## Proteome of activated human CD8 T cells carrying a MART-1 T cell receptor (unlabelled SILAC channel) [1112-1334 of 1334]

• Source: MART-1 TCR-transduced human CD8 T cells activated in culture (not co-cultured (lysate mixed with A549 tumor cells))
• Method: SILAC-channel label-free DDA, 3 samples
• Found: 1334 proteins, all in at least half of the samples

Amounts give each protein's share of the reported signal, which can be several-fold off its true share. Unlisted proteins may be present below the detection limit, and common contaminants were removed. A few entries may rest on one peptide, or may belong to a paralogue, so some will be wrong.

TBC1D5 (TBC1 domain family member 5): 30 ppm; ARF4 (ADP-ribosylation factor 4): 30 ppm; OLA1 (Obg-like ATPase 1): 29 ppm; ARF6 (ADP-ribosylation factor 6): 29 ppm; DCPS (m7GpppX diphosphatase): 29 ppm; NMT1 (Glycylpeptide N-tetradecanoyltransferase 1): 29 ppm; U2SURP (U2 snRNP-associated SURP motif-containing protein): 29 ppm; COX6C (Cytochrome c oxidase subunit 6C): 29 ppm; SLC38A2 (Sodium-coupled neutral amino acid symporter 2): 29 ppm; PCNP (PEST proteolytic signal-containing nuclear protein): 28 ppm; LCP2 (Lymphocyte cytosolic protein 2): 28 ppm; BLMH (Bleomycin hydrolase): 28 ppm; M6PR (Cation-dependent mannose-6-phosphate receptor): 28 ppm; PUF60 (Poly(U)-binding-splicing factor PUF60): 28 ppm; HMOX2 (Heme oxygenase 2): 28 ppm; GCLM (Glutamate--cysteine ligase regulatory subunit): 28 ppm; NFKB1 (Nuclear factor NF-kappa-B p105 subunit): 28 ppm; CHMP2A (Charged multivesicular body protein 2a): 28 ppm; PSMD14 (26S proteasome non-ATPase regulatory subunit 14): 28 ppm; RCN1 (Reticulocalbin-1): 28 ppm.
RAB21 (Ras-related protein Rab-21): 28 ppm; MARCKSL1 (MARCKS-related protein): 28 ppm; HM13 (Signal peptide peptidase): 27 ppm; PDLIM5 (PDZ and LIM domain protein 5): 27 ppm; PUM2 (Pumilio homolog 2): 27 ppm; HUWE1 (E3 ubiquitin-protein ligase HUWE1): 27 ppm; NDUFS8 (NADH dehydrogenase [ubiquinone] iron-sulfur protein 8, mitochondrial): 27 ppm; PSMD8 (26S proteasome non-ATPase regulatory subunit 8): 27 ppm; TTI1 (TELO2-interacting protein 1 homolog): 26 ppm; CHP1 (Calcineurin B homologous protein 1): 26 ppm; SCAMP3 (Secretory carrier-associated membrane protein 3): 26 ppm; NIBAN2 (Protein Niban 2): 26 ppm; MAPK1IP1L (MAPK-interacting and spindle-stabilizing protein-like): 26 ppm; SAR1A (Small COPII coat GTPase SAR1A): 26 ppm; ATXN2L (Ataxin-2-like protein): 26 ppm; HCFC1 (Host cell factor 1): 26 ppm; LSM8 (U6 snRNA-associated Sm-like protein LSm8): 26 ppm; EML2 (Echinoderm microtubule-associated protein-like 2): 25 ppm; ARFGAP3 (ADP-ribosylation factor GTPase-activating protein 3): 25 ppm; NAA10 (N-alpha-acetyltransferase 10): 25 ppm.
SEPHS1 (Selenide, water dikinase 1): 25 ppm; CYBA (Cytochrome b-245 light chain): 25 ppm; DDX21 (Nucleolar RNA helicase 2): 25 ppm; ABCF1 (ATP-binding cassette sub-family F member 1): 25 ppm; MAVS (Mitochondrial antiviral-signaling protein): 25 ppm; ALDH1L1 (Cytosolic 10-formyltetrahydrofolate dehydrogenase): 25 ppm; PAXX (Protein PAXX): 25 ppm; CTPS1 (CTP synthase 1): 25 ppm; DDX39A (ATP-dependent RNA helicase DDX39A): 25 ppm; SCAMP1 (Secretory carrier-associated membrane protein 1): 25 ppm; ASMTL (Probable bifunctional dTTP/UTP pyrophosphatase/methyltransferase protein): 25 ppm; DHRS7 (Dehydrogenase/reductase SDR family member 7): 25 ppm; NDUFV2 (NADH dehydrogenase [ubiquinone] flavoprotein 2, mitochondrial): 25 ppm; TCOF1 (Treacle protein): 25 ppm; MCM5 (DNA replication licensing factor MCM5): 25 ppm; STK24 (Serine/threonine-protein kinase 24): 24 ppm; ACP1 (Low molecular weight phosphotyrosine protein phosphatase): 24 ppm; SRP19 (Signal recognition particle 19 kDa protein): 24 ppm; GFPT1 (Glutamine--fructose-6-phosphate aminotransferase [isomerizing] 1): 24 ppm; APBB1IP (Amyloid beta A4 precursor protein-binding family B member 1-interacting protein): 24 ppm.
GSPT2 (Eukaryotic peptide chain release factor GTP-binding subunit ERF3B): 24 ppm; SNAP23 (Synaptosomal-associated protein 23): 24 ppm; ECI1 (Enoyl-CoA delta isomerase 1, mitochondrial): 24 ppm; ATRIP (ATR-interacting protein): 24 ppm; ETF1 (Eukaryotic peptide chain release factor subunit 1): 24 ppm; SART1 (U4/U6.U5 tri-snRNP-associated protein 1): 24 ppm; PPP1R18 (Phostensin): 23 ppm; LYPLA1 (Acyl-protein thioesterase 1): 23 ppm; AP2A1 (AP-2 complex subunit alpha-1): 23 ppm; KPNA6 (Importin subunit alpha-7): 23 ppm; RNPEP (Aminopeptidase B): 23 ppm; HADH (Hydroxyacyl-coenzyme A dehydrogenase, mitochondrial): 23 ppm; CSTF2 (Cleavage stimulation factor subunit 2): 23 ppm; CPNE1 (Copine-1): 23 ppm; GET3 (ATPase GET3): 22 ppm; DYNLRB1 (Dynein light chain roadblock-type 1): 22 ppm; MYBBP1A (Myb-binding protein 1A): 22 ppm; ITGB4 (Integrin beta-4): 22 ppm; CBX1 (Chromobox protein homolog 1): 22 ppm; UBE2M (NEDD8-conjugating enzyme Ubc12): 22 ppm.
DTYMK (Thymidylate kinase): 22 ppm; SLC25A11 (Mitochondrial 2-oxoglutarate/malate carrier protein): 22 ppm; PSMD4 (26S proteasome non-ATPase regulatory subunit 4): 21 ppm; EPM2AIP1 (EPM2A-interacting protein 1): 21 ppm; PTGR1 (Prostaglandin reductase 1): 21 ppm; FAHD1 (Oxaloacetate tautomerase FAHD1, mitochondrial): 21 ppm; DCTN1 (Dynactin subunit 1): 21 ppm; NDUFA10 (NADH dehydrogenase [ubiquinone] 1 alpha subcomplex subunit 10, mitochondrial): 21 ppm; GIMAP1 (GTPase IMAP family member 1): 21 ppm; UNC13D (Protein unc-13 homolog D): 21 ppm; RPS6KA5 (Ribosomal protein S6 kinase alpha-5): 21 ppm; UQCRB (Cytochrome b-c1 complex subunit 7): 21 ppm; SLC35F6 (Solute carrier family 35 member F6): 21 ppm; ADA2 (Adenosine deaminase 2): 21 ppm; NDUFA13 (NADH dehydrogenase [ubiquinone] 1 alpha subcomplex subunit 13): 21 ppm; TXLNA (Alpha-taxilin): 20 ppm; RAB18 (Ras-related protein Rab-18): 20 ppm; CELF2 (CUGBP Elav-like family member 2): 20 ppm; NDUFA8 (NADH dehydrogenase [ubiquinone] 1 alpha subcomplex subunit 8): 20 ppm; BIN1 (Myc box-dependent-interacting protein 1): 20 ppm.
DPP3 (Dipeptidyl peptidase 3): 20 ppm; KPNA2 (Importin subunit alpha-1): 20 ppm; VPS28 (Vacuolar protein sorting-associated protein 28 homolog): 20 ppm; PSMD6 (26S proteasome non-ATPase regulatory subunit 6): 20 ppm; NUP188 (Nucleoporin NUP188): 20 ppm; PSPC1 (Paraspeckle component 1): 19 ppm; IK (Protein Red): 19 ppm; ATP6V1E1 (V-type proton ATPase subunit E 1): 19 ppm; LSM4 (U6 snRNA-associated Sm-like protein LSm4): 19 ppm; STT3B (Dolichyl-diphosphooligosaccharide--protein glycosyltransferase subunit STT3B): 19 ppm; RGS10 (Regulator of G-protein signaling 10): 19 ppm; NDUFV1 (NADH dehydrogenase [ubiquinone] flavoprotein 1, mitochondrial): 19 ppm; ACBD5 (Acyl-CoA-binding domain-containing protein 5): 19 ppm; POLRMT (DNA-directed RNA polymerase, mitochondrial): 19 ppm; PFDN6 (Prefoldin subunit 6): 18 ppm; RALB (Ras-related protein Ral-B): 18 ppm; DLAT (Dihydrolipoyllysine-residue acetyltransferase component of pyruvate dehydrogenase complex, mitochondrial): 18 ppm; STT3A (Dolichyl-diphosphooligosaccharide--protein glycosyltransferase subunit STT3A): 18 ppm; BCAT2 (Branched-chain-amino-acid aminotransferase, mitochondrial): 18 ppm; SEC16A (Protein transport protein Sec16A): 17 ppm.
BID (BH3-interacting domain death agonist): 17 ppm; SEC24C (Protein transport protein Sec24C): 17 ppm; GNG12 (Guanine nucleotide-binding protein G(I)/G(S)/G(O) subunit gamma-12): 17 ppm; PDLIM1 (PDZ and LIM domain protein 1): 17 ppm; CAB39 (Calcium-binding protein 39): 17 ppm; CAPN1 (Calpain-1 catalytic subunit): 17 ppm; TUBG1/TUBG2 (Tubulin gamma-1 chain): 17 ppm; GLRX (Glutaredoxin-1): 17 ppm; NUP62 (Nuclear pore glycoprotein p62): 17 ppm; CTNNBL1 (Beta-catenin-like protein 1): 17 ppm; GON7 (EKC/KEOPS complex subunit GON7): 16 ppm; RSU1 (Ras suppressor protein 1): 16 ppm; ERLIN2 (Erlin-2): 16 ppm; B4DLN1 (Mitochondrial dicarboxylate carrier): 16 ppm; RPA3 (Replication protein A 14 kDa subunit): 16 ppm; SLC1A5 (Neutral amino acid transporter B(0)): 16 ppm; GNAS (Guanine nucleotide-binding protein G(s) subunit alpha isoforms XLas): 16 ppm; PSMB8 (Proteasome subunit beta type-8): 16 ppm; DNM2 (Dynamin-2): 16 ppm; COA3 (Cytochrome c oxidase assembly factor 3 homolog, mitochondrial): 16 ppm.
ITGB7 (Integrin beta-7): 16 ppm; SEC61G (Protein transport protein Sec61 subunit gamma): 16 ppm; ZC3H18 (Zinc finger CCCH domain-containing protein 18): 16 ppm; FNBP1 (Formin-binding protein 1): 16 ppm; DNAJC7 (DnaJ homolog subfamily C member 7): 16 ppm; CCDC124 (Coiled-coil domain-containing protein 124): 16 ppm; FARSA (Phenylalanine--tRNA ligase alpha subunit): 16 ppm; PRRC1 (Protein PRRC1): 15 ppm; RNPS1 (RNA-binding protein with serine-rich domain 1): 15 ppm; UPF1 (Regulator of nonsense transcripts 1): 15 ppm; PRCP (Lysosomal Pro-X carboxypeptidase): 15 ppm; VPS4A (Vacuolar protein sorting-associated protein 4A): 15 ppm; TFG (Protein TFG): 15 ppm; DRAP1 (Dr1-associated corepressor): 15 ppm; PNN (Pinin): 15 ppm; MAT2B (Methionine adenosyltransferase 2 subunit beta): 15 ppm; LYRM7 (Complex III assembly factor LYRM7): 14 ppm; FAM50A (Protein FAM50A): 14 ppm; EIF5 (Eukaryotic translation initiation factor 5): 14 ppm; PSME3 (Proteasome activator complex subunit 3): 14 ppm.
PIP4K2B (Phosphatidylinositol 5-phosphate 4-kinase type-2 beta): 14 ppm; CKAP5 (Cytoskeleton-associated protein 5): 14 ppm; CASP1 (Caspase-1): 14 ppm; MOV10 (Helicase MOV-10): 14 ppm; THYN1 (Thymocyte nuclear protein 1): 13 ppm; DNPH1 (5-hydroxymethyl-dUMP N-hydrolase): 13 ppm; GSPT1 (Eukaryotic peptide chain release factor GTP-binding subunit ERF3A): 13 ppm; GDI1 (Rab GDP dissociation inhibitor alpha): 13 ppm; OPA1 (Dynamin-like GTPase OPA1, mitochondrial): 13 ppm; FXR2 (RNA-binding protein FXR2): 13 ppm; SGTA (Small glutamine-rich tetratricopeptide repeat-containing protein alpha): 13 ppm; SLC25A1 (Tricarboxylate transport protein, mitochondrial): 13 ppm; SPCS3 (Signal peptidase complex subunit 3): 13 ppm; TRAPPC3 (Trafficking protein particle complex subunit 3): 13 ppm; SYNJ2BP (Synaptojanin-2-binding protein): 12 ppm; HGS (Hepatocyte growth factor-regulated tyrosine kinase substrate): 12 ppm; ADA (Adenosine deaminase): 12 ppm; PCYOX1 (Prenylcysteine oxidase 1): 12 ppm; NDUFS4 (NADH dehydrogenase [ubiquinone] iron-sulfur protein 4, mitochondrial): 12 ppm; TXNDC12 (Thioredoxin domain-containing protein 12): 12 ppm.
CD2AP (CD2-associated protein): 12 ppm; UFC1 (Ubiquitin-fold modifier-conjugating enzyme 1): 12 ppm; USP39 (Ubiquitin carboxyl-terminal hydrolase 39): 12 ppm; NPTN (Neuroplastin): 12 ppm; SMARCA2 (SWI/SNF-related matrix-associated actin-dependent regulator of chromatin subfamily A member 2): 12 ppm; EEF1E1 (Eukaryotic translation elongation factor 1 epsilon-1): 12 ppm; NCEH1 (Neutral cholesterol ester hydrolase 1): 11 ppm; FLOT2 (Flotillin-2): 11 ppm; ARHGAP31 (Rho GTPase-activating protein 31): 11 ppm; IARS2 (Isoleucine--tRNA ligase, mitochondrial): 11 ppm; MLEC (Malectin): 11 ppm; ATAD1 (Outer mitochondrial transmembrane helix translocase): 11 ppm; GOLGA2 (Golgin subfamily A member 2): 11 ppm; EIF3M (Eukaryotic translation initiation factor 3 subunit M): 11 ppm; PEF1 (Peflin): 11 ppm; NCBP1 (Nuclear cap-binding protein subunit 1): 10 ppm; COPS6 (COP9 signalosome complex subunit 6): 10 ppm; SMCHD1 (Structural maintenance of chromosomes flexible hinge domain-containing protein 1): 10 ppm; CISD2 (CDGSH iron-sulfur domain-containing protein 2): 10 ppm; RBM10 (RNA-binding protein 10): 9.9 ppm.
GCN1 (Stalled ribosome sensor GCN1): 9.9 ppm; SRSF11 (Serine/arginine-rich splicing factor 11): 9.8 ppm; TIMM50 (Mitochondrial import inner membrane translocase subunit TIM50): 9.7 ppm; SMU1 (WD40 repeat-containing protein SMU1): 9.7 ppm; PICALM (Phosphatidylinositol-binding clathrin assembly protein): 9.5 ppm; SNRPA1 (U2 small nuclear ribonucleoprotein A'): 9.5 ppm; FADD (FAS-associated death domain protein): 9.3 ppm; SACM1L (Phosphatidylinositol-3-phosphatase SAC1): 9.2 ppm; TSPAN14 (Tetraspanin-14): 9.2 ppm; RPL18A (Large ribosomal subunit protein eL20): 8.7 ppm; SON (Protein SON): 8.6 ppm; FTO (Alpha-ketoglutarate-dependent dioxygenase FTO): 8.6 ppm; GOT1 (Aspartate aminotransferase, cytoplasmic): 8.4 ppm; ATP2B4 (Plasma membrane calcium-transporting ATPase 4): 8.3 ppm; RAVER1 (Ribonucleoprotein PTB-binding 1): 8 ppm; PSMD5 (26S proteasome non-ATPase regulatory subunit 5): 7.9 ppm; MCMBP (Mini-chromosome maintenance complex-binding protein): 7.5 ppm; TRIAP1 (TP53-regulated inhibitor of apoptosis 1): 7.1 ppm; TMX4 (Thioredoxin-related transmembrane protein 4): 7.1 ppm; OCIAD1 (OCIA domain-containing protein 1): 6.9 ppm.
PSMD3 (26S proteasome non-ATPase regulatory subunit 3): 6.7 ppm; MRPL49 (Large ribosomal subunit protein mL49): 5.1 ppm; QKI (KH domain-containing RNA-binding protein QKI): 4.2 ppm.